## Moesin (MSN) in Felis catus

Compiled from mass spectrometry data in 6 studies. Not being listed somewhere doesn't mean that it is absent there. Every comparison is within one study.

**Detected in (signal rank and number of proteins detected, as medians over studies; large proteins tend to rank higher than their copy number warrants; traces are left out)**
- renal medulla	rank 160 of 2400 (1 study)
- renal cortex	rank 190 of 2600 (1 study)
- blood serum	rank 360 of 1600 (1 study)
- adipose tissue	rank 200 of 350 (1 study)
- brain	rank 390 of 1300 (1 study)
- heart	rank 250 of 530 (1 study)
- connective tissue	rank 580 of 1800 (1 study)
- oocytes	rank 1100 of 3200 (1 study)